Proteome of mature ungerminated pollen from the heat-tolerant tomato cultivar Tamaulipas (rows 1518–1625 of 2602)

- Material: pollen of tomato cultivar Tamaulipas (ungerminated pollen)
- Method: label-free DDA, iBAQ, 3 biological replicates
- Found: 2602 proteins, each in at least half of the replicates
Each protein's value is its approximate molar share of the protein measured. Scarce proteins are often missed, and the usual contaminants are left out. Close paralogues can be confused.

| gene or accession | name | matched species | amount (ppm) | seen in |
| --- | --- | --- | --- | --- |
| T459_03761 | Solyc01g049690.5.1 Transcription factor Pur-alpha 1 (AHRD V3.11 *-* tr | Capsicum annuum | 28 | 3/3 |
| T459_23302 | Solyc09g018730.4.1 Ubiquitin carboxyl-terminal hydrolase (AHRD V3.3 *** A0A1U8E1K2_CAPAN) | Capsicum annuum | 28 | 3/3 |
| Solyc02g089720.3.1Beta-glucan-bindingpro | Solyc02g089720.3.1 Beta-glucan-binding protein.1 |  | 28 | 3/3 |
| MP_TR7333_c0_g1_i1_g.21164 | Solyc08g077700.3.1 Eukaryotic translation initiation factor 4G (AHRD V3.3 *** A0A1J3IRB2_NOCCA) | Noccaea caerulescens | 28 | 3/3 |
| T459_33424 | Solyc07g005960.3.1 Carboxypeptidase (AHRD V3.3 *** A0A1U8F7V7_CAPAN) | Capsicum annuum | 28 | 3/3 |
| A0A2G3DCL9 | Solyc08g077220.3.1 Tobamovirus multiplication protein 2A (AHRD V3.3 *** A0A2G3DCL9_CAPCH) |  | 28 | 3/3 |
| Solyc03g006490.3.1Stem-specificproteinTS | Solyc03g006490.3.1 Stem-specific protein TSJ.1 |  | 28 | 3/3 |
| GA_TR18585_c2_g1_i1_g.59609 | Solyc08g076570.3.1 Phosphatidylinositol-glycan biosynthesis class X protein (AHRD V3.3 *** A0A1J3DGI3_NOCCA) | Noccaea caerulescens | 28 | 3/3 |
| Solyc01g094780.5.1LDLreceptorwinglesssig |  |  | 28 | 3/3 |
| CTI12_AA133050 | Solyc02g064700.3.1 Protein kinase superfamily protein (AHRD V3.3 *** A0A2U1NAV0_ARTAN) | Artemisia annua | 28 | 3/3 |
| T459_28030 | Solyc11g064920.2.1 Dihydropyrimidinase (AHRD V3.3 *** A0A1U8EK03_CAPAN) | Capsicum annuum | 28 | 3/3 |
| At3g25030 | Solyc06g007880.1.1 RING/U-box superfamily protein (AHRD V3.3 *-* A0A1I9LSG2_ARATH) | Arabidopsis thaliana | 28 | 3/3 |
| Solyc02g032330.3.13beta-hydroxysteroid-d | Solyc02g032330.3.1 3beta-hydroxysteroid-dehydrogenase/decarboxylase isoform 3 (AHRD V3.3 *** HSDD3_ARATH) |  | 27 | 3/3 |
| LOC109005208 | Solyc08g006650.3.1 ER membrane protein complex subunit 4-like (AHRD V3.3 *** A0A2I4G6N1_9ROSI) | Juglans regia | 27 | 3/3 |
| Solyc11g010630.4.1Kinase-interactingprot | Solyc11g010630.4.1 Kinase-interacting protein.1 |  | 27 | 3/3 |
| LOC109010612 | Solyc11g005750.2.1 Pectinesterase (AHRD V3.3 *** A0A2I4GT13_9ROSI) | Juglans regia | 27 | 3/3 |
| At4g24380 | Solyc04g074950.3.1 Dihydrofolate reductase (AHRD V3.3 *** A0A1P8B8P6_ARATH) | Arabidopsis thaliana | 27 | 3/3 |
| T459_18844 | Solyc07g009160.3.1 ER membrane protein complex subunit 8/9-like protein (AHRD V3.3 *** A0A1U8HGZ8_CAPAN) | Capsicum annuum | 27 | 3/3 |
| BVC80_8041g2 | Solyc10g081430.2.1 Exostosin-like (AHRD V3.3 *** A0A200QEG6_9MAGN) | Macleaya cordata | 27 | 3/3 |
| L195_g004141 | Solyc07g008940.3.1 Core-2 i-branching beta-n-acetylglucosaminyltransferase family protein (AHRD V3.3 *** A0A2K3NX74_TRIPR) | Trifolium pratense | 27 | 3/3 |
| A0A2I4FDW4 | Solyc10g086210.2.1 translin-like (AHRD V3.3 *** A0A2I4FDW4_9ROSI) |  | 27 | 3/3 |
| LOC105059367 | Solyc01g110410.3.1 Ubiquitin fusion degradation protein (AHRD V3.3 *** B3TLZ5_ELAGV) | Elaeis guineensis | 27 | 3/3 |
| Solyc11g064850.2.1HypO-arabinosyltransfe | Solyc11g064850.2.1 Hyp O-arabinosyltransferase-like protein (AHRD V3.3 *** AT5G13500.3) |  | 27 | 2/3 |
| T459_05211 | Solyc06g007490.4.1 GDSL esterase/lipase (AHRD V3.11 *** tr | Capsicum annuum | 27 | 3/3 |
| Solyc03g031880.3.1Lysine-specifichistone | Solyc03g031880.3.1 Lysine-specific histone demethylase.1 |  | 27 | 3/3 |
| CFOL_v3_31203 | Solyc02g062540.3.1 Thioredoxin domain-containing protein (AHRD V3.3 *** A0A1Q3D5L0_CEPFO) | Cephalotus follicularis | 26 | 3/3 |
| E5GCB2 | Solyc03g121640.3.1 Chaperonin-60 kDa protein (AHRD V3.3 *** E5GCB2_CUCME) | Cucumis melo | 26 | 3/3 |
| CTI12_AA361520 | Solyc11g005360.2.1 BolA protein (AHRD V3.3 *** A0A2U1MMC0_ARTAN) | Artemisia annua | 26 | 3/3 |
| T459_17884 | Solyc06g072320.4.1 Long chain base biosynthesis protein 2a (AHRD V3.3 *** A0A2G2ZCW1_CAPAN) | Capsicum annuum | 26 | 3/3 |
| Q9XH13 | Solyc12g096590.3.1 6,7-dimethyl-8-ribityllumazine synthase (AHRD V3.3 *** Q9XH13_TOBAC) | Nicotiana tabacum | 26 | 2/3 |
| Solyc02g092960.1.1hypotheticalprotein(AH | Solyc02g092960.1.1 hypothetical protein (AHRD V3.3 -** AT5G67265.1) |  | 26 | 2/3 |
| CTI12_AA216770 | Solyc06g034100.4.1 Ubiquinol-cytochrome c chaperone (AHRD V3.3 *** A0A2U1NXA3_ARTAN) | Artemisia annua | 26 | 3/3 |
| L195_g004382 | Solyc09g010380.3.1 Soluble inorganic pyrophosphatase-like protein (AHRD V3.3 *** A0A2K3NXW2_TRIPR) | Trifolium pratense | 26 | 2/3 |
| Solyc03g098280.4.1Argonaute1b | Solyc03g098280.4.1 Argonaute 1b |  | 26 | 3/3 |
| BVC80_8985g17 | Solyc12g009430.2.1 Methyltransferase FkbM (AHRD V3.3 *** A0A200QJ89_9MAGN) | Macleaya cordata | 26 | 3/3 |
| At3g13410 | Solyc01g049890.3.1 2-C-methyl-D-erythritol 4-phosphate cytidylyltransferase (AHRD V3.3 *** Q93WB8_ARATH) | Arabidopsis thaliana | 26 | 2/3 |
| Solyc03g097270.3.1cystatin9 | Solyc03g097270.3.1 cystatin 9 |  | 26 | 3/3 |
| LOC109005597 | Solyc05g055170.3.1 charged multivesicular body protein 5-like (AHRD V3.3 *** A0A2I4G8C5_9ROSI) | Juglans regia | 26 | 3/3 |
| CQW23_15597 | Solyc06g074090.3.1 7-dehydrocholesterol reductase (AHRD V3.3 *** A0A2G2WMN4_CAPBA) | Capsicum baccatum | 26 | 3/3 |
| Solyc10g084690.2.1ADP-ribosylationfactor | Solyc10g084690.2.1 ADP-ribosylation factor GTPase-activating protein.1 |  | 26 | 3/3 |
| CQW23_27720 | Solyc12g017310.3.1 Defective in cullin neddylation protein (AHRD V3.3 *** A0A2G2VEI1_CAPBA) | Capsicum baccatum | 26 | 3/3 |
| A0A2G3BV07 | Solyc10g047950.2.1 Inorganic pyrophosphatase (AHRD V3.3 *** A0A2G3BV07_CAPCH) |  | 26 | 3/3 |
| A0A2G2VN77 | Solyc11g065830.2.1 Dicarboxylate transporter 1, chloroplastic (AHRD V3.3 *** A0A2G2VN77_CAPBA) | Capsicum baccatum | 26 | 3/3 |
| T459_03544 | Solyc08g013860.3.1 Malic enzyme (AHRD V3.3 *** A0A2G3AN52_CAPAN) | Capsicum annuum | 26 | 3/3 |
| T459_32187 | Solyc01g107550.3.1 Methylthioribose kinase (AHRD V3.3 *** A0A1U8DWU8_CAPAN) | Capsicum annuum | 26 | 3/3 |
| Solyc07g045150.3.1periodcircadianprotein | Solyc07g045150.3.1 period circadian protein (AHRD V3.3 *** AT3G07640.1) |  | 26 | 3/3 |
| A0A2G3BW41 | Solyc01g110520.3.1 Amidophosphoribosyltransferase (AHRD V3.3 *** A0A2G3BW41_CAPCH) |  | 26 | 3/3 |
| Solyc03g098780.2.1Asparticproteaseinhibi | Solyc03g098780.2.1 Aspartic protease inhibitor.1 |  | 26 | 2/3 |
| A0A2G3CYI8 | Solyc03g113150.3.1 Pectate lyase (AHRD V3.3 *** A0A2G3CYI8_CAPCH) |  | 25 | 3/3 |
| A0A2G3BEC1 | Solyc10g055470.2.1 Beta-galactosidase (AHRD V3.3 *** A0A2G3BEC1_CAPCH) |  | 25 | 3/3 |
| T459_33650 | Solyc04g015050.3.1 Trafficking protein particle complex subunit (AHRD V3.3 *** A0A2G2XYK8_CAPAN) | Capsicum annuum | 25 | 3/3 |
| A0A2G3DIQ3 | Solyc01g010740.5.1 Pectate lyase (AHRD V3.11 *** tr |  | 25 | 3/3 |
| CTI12_AA425900 | Solyc08g007320.3.1 Tryptophan RNA-binding attenuator protein-like protein (AHRD V3.3 *** A0A2U1LYZ7_ARTAN) | Artemisia annua | 25 | 2/3 |
| LOC109013291 | Solyc04g055000.3.1 inactive TPR repeat-containing thioredoxin TTL3-like (AHRD V3.3 *** A0A2I4H3Y7_9ROSI) | Juglans regia | 25 | 3/3 |
| Solyc02g069350.4.1TRAM | Solyc02g069350.4.1 TRAM, LA.1 |  | 25 | 2/3 |
| LOC100272872 | Solyc07g014640.3.1 Galactokinase (AHRD V3.3 *** B6U8E6_MAIZE) | Zea mays | 25 | 3/3 |
| CTI12_AA223250 | Solyc09g025250.4.1 Peptidase S24/S26A/S26B/S26C family protein (AHRD V3.3 *** A0A2U1NVF7_ARTAN) | Artemisia annua | 25 | 3/3 |
| BVC80_1653g83 | Solyc05g053560.4.1 Cellulose synthase (AHRD V3.3 *** A0A200PSS6_9MAGN) | Macleaya cordata | 25 | 3/3 |
| TSC10A | Solyc06g054330.3.1 NAD(P)-binding Rossmann-fold superfamily protein (AHRD V3.3 *** A0A1I9LMA8_ARATH) | Arabidopsis thaliana | 25 | 2/3 |
| groEL | Solyc11g069790.2.1 60 kDa chaperonin (AHRD V3.3 *** B2IXD2_NOSP7) | Nostoc punctiforme | 25 | 3/3 |
| CTI12_AA193300 | Solyc09g005920.5.1 Lung seven transmembrane receptor family protein (AHRD V3.11 *** tr | Artemisia annua | 25 | 3/3 |
| Solyc09g011920.3.1uncouplingproteinAF472 | Solyc09g011920.3.1 uncoupling protein AF472619 |  | 25 | 3/3 |
| Solyc05g056130.4.1Dolichyl-diphosphoolig | Solyc05g056130.4.1 Dolichyl-diphosphooligosaccharide--protein glycosyltransferase subunit.1 |  | 25 | 3/3 |
| A0A2K3N0X5 | Solyc06g082270.2.1 Mitochondrial import inner membrane translocase subunit TIM17-like protein (AHRD V3.3 *** A0A2K3N0X5_TRIPR) | Trifolium pratense | 25 | 3/3 |
| A0A2G3B9Y7 | Solyc11g072950.3.1 E3 UFM1-protein ligase 1-like protein (AHRD V3.3 *** A0A2G3B9Y7_CAPCH) |  | 25 | 3/3 |
| A0A2G3DAE2 | Solyc08g082830.3.1 Glutamine-dependent NAD(+) synthetase (AHRD V3.3 *** A0A2G3DAE2_CAPCH) |  | 24 | 3/3 |
| T459_18122 | Solyc06g074980.3.1 Cell division cycle protein 48-like protein (AHRD V3.3 *** A0A1U8H311_CAPAN) | Capsicum annuum | 24 | 3/3 |
| T459_18088 | Solyc06g074650.3.1 AP-2 complex subunit alpha (AHRD V3.3 *** A0A1U8H352_CAPAN) | Capsicum annuum | 24 | 3/3 |
| BVC80_9091g120 | Solyc01g066050.3.1 Tetratricopeptide repeat-containing domain (AHRD V3.3 *** A0A200PWL4_9MAGN) | Macleaya cordata | 24 | 3/3 |
| Solyc04g025870.4.1AP.1 | Solyc04g025870.4.1 AP.1 |  | 24 | 3/3 |
| Solyc08g066020.3.1Longchainbasebiosynthe | Solyc08g066020.3.1 Long chain base biosynthesis protein.1 |  | 24 | 3/3 |
| T459_29417 | Solyc03g059030.4.1 CDK5RAP3-like protein (AHRD V3.3 *** A0A2G2Y5I9_CAPAN) | Capsicum annuum | 24 | 2/3 |
| Solyc11g070110.3.1ClathrininteractorEPSI | Solyc11g070110.3.1 Clathrin interactor EPSIN.1 |  | 24 | 3/3 |
| G5DX92 | Solyc12g044740.2.1 Ubiquitin carboxyl-terminal hydrolase (AHRD V3.3 *** G5DX92_SILLA) | Silene latifolia | 24 | 3/3 |
| T459_24500 | Solyc12g010360.2.1 Plasma membrane ATPase (AHRD V3.3 *** A0A1U8E8S2_CAPAN) | Capsicum annuum | 24 | 3/3 |
| M569_03712 | Solyc01g080940.3.1 5-hydroxyisourate hydrolase (AHRD V3.3 *** S8EER2_9LAMI) | Genlisea aurea | 24 | 3/3 |
| T459_24343 | Solyc07g039450.3.1 Translation machinery-associated protein 22 (AHRD V3.3 *** A0A1U8DZC1_CAPAN) | Capsicum annuum | 24 | 3/3 |
| KFL_004110070 | Solyc03g005300.3.1 ADP-ribosylation factor (AHRD V3.3 *** A0A1Y1IJD1_KLENI) | Klebsormidium nitens | 24 | 2/3 |
| A0A2G2WFW0 | Solyc07g066630.4.1 Peroxisomal 2,4-dienoyl-CoA reductase (AHRD V3.3 *** A0A2G2WFW0_CAPBA),Pfam:PF13561 | Capsicum baccatum | 24 | 3/3 |
| A0A2G2ZY23 | Solyc12g005200.3.1 Electron transfer flavoprotein subunit alpha, mitochondrial (AHRD V3.3 *** A0A2G2ZY23_CAPAN) | Capsicum annuum | 24 | 3/3 |
| A0A2G3C0R1 | Solyc07g054190.4.1 Riboflavin synthase (AHRD V3.3 *** A0A2G3C0R1_CAPCH) |  | 24 | 3/3 |
| LOC109013957 | Solyc04g081820.3.1 la-related protein 1C-like (AHRD V3.3 *** A0A2I4H6L2_9ROSI) | Juglans regia | 24 | 3/3 |
| GET4 | Solyc12g017820.2.1 Golgi-to-ER traffic-like protein (AHRD V3.3 *** A0A1P8BH44_ARATH) | Arabidopsis thaliana | 24 | 3/3 |
| SAB | Solyc12g088010.2.1 HYPERSENSITIVE TO PI STARVATION 4 (AHRD V3.3 *** F4I9T6_ARATH) | Arabidopsis thaliana | 24 | 3/3 |
| Solyc12g010320.2.1temperature-inducedlip | Solyc12g010320.2.1 temperature-induced lipocalin |  | 24 | 3/3 |
| LOC109021652 | Solyc02g093370.3.1 altered inheritance of mitochondria protein 32-like (AHRD V3.11 *** tr | Juglans regia | 24 | 3/3 |
| GA_TR19852_c2_g1_i1_g.65648 | Solyc10g024320.2.1 Lon protease homolog (AHRD V3.3 *** A0A1J3CVW6_NOCCA) | Noccaea caerulescens | 24 | 3/3 |
| T459_18945 | Solyc07g007030.1.1 Transmembrane 9 superfamily member (AHRD V3.3 *** A0A1U8H8P1_CAPAN) | Capsicum annuum | 23 | 3/3 |
| LOC108985453 | Solyc04g025670.5.1 protein LSM12 homolog (AHRD V3.11 *** tr | Juglans regia | 23 | 3/3 |
| Solyc02g094120.3.1sulfiteoxidase | Solyc02g094120.3.1 sulfite oxidase |  | 23 | 3/3 |
| Solyc01g105980.3.1vacuoleprotein(AHRDV3. | Solyc01g105980.3.1 vacuole protein (AHRD V3.3 *** AT4G33625.1) |  | 23 | 3/3 |
| CI238_01373 | Solyc11g072640.3.1 Zinc-binding dehydrogenase (AHRD V3.3 *** A0A162PTR1_9PEZI) | Colletotrichum incanum | 23 | 3/3 |
| BVC80_8425g3 | Solyc08g005070.4.1 Arf GTPase activating protein (AHRD V3.3 *** A0A200QXI9_9MAGN) | Macleaya cordata | 23 | 3/3 |
| PanWU01x14_358650 | Solyc05g053720.4.1 O-fucosyltransferase (AHRD V3.3 *** A0A2P5A877_PARAD) | Parasponia andersonii | 23 | 3/3 |
| Solyc03g113090.3.1microtubule-associated | Solyc03g113090.3.1 microtubule-associated futsch-like protein (AHRD V3.3 *** AT5G62550.1) |  | 23 | 3/3 |
| Solyc11g006770.3.1AMMEC.1 | Solyc11g006770.3.1 AMMEC.1 |  | 23 | 3/3 |
| T459_23962 | Solyc12g005760.2.1 Peroxisome biogenesis protein 22 (AHRD V3.3 *** A0A1U8EC78_CAPAN) | Capsicum annuum | 23 | 3/3 |
| A0A2G3DFM9 | Solyc01g010390.3.1 Beta-glucosidase 34 (AHRD V3.3 *** A0A2G3DFM9_CAPCH) |  | 23 | 3/3 |
| MADA3 | Solyc10g074800.3.1 Tropomyosin (AHRD V3.3 *** Q9C8R6_ARATH) | Arabidopsis thaliana | 23 | 3/3 |
| CTI12_AA477670 | Solyc01g109350.3.1 Transducin family protein / WD-40 repeat family protein (AHRD V3.3 *** A0A2U1LM82_ARTAN) | Artemisia annua | 23 | 3/3 |
| Solyc03g007670.4.1defensesignaltransduct | Solyc03g007670.4.1 defense signal transduction Sgt1-2 |  | 23 | 3/3 |
| Solyc10g009040.4.1defensin-likeprotein(A | Solyc10g009040.4.1 defensin-like protein (AHRD V3.3 *-* AT4G21720.3) |  | 23 | 2/3 |
| Solyc11g006360.1.1E3ubiquitin-proteinlig | Solyc11g006360.1.1 E3 ubiquitin-protein ligase (AHRD V3.3 *-* AT3G19990.2) |  | 23 | 3/3 |
| BVC80_155g10 | Solyc10g006850.4.1 Arf GTPase activating protein (AHRD V3.3 *** A0A200RBV9_9MAGN) | Macleaya cordata | 23 | 2/3 |
| Solyc06g076890.1.1Pleckstrinhomologydoma | Solyc06g076890.1.1 Pleckstrin homology domain-containing protein.1 |  | 23 | 3/3 |
| 11408607 | Solyc09g011470.3.1 Plant/T7H20-70 protein (AHRD V3.3 *-* G7L5L0_MEDTR) | Medicago truncatula | 23 | 3/3 |
| A0A2G3CZQ8 | Solyc03g117780.3.1 Ubiquitin receptor RAD23c (AHRD V3.11 *-* tr |  | 23 | 3/3 |
| A0A2G3BRK1 | Solyc08g062820.3.1 Cytokinin riboside 5-monophosphate phosphoribohydrolase (AHRD V3.3 *** A0A2G3BRK1_CAPCH) |  | 23 | 3/3 |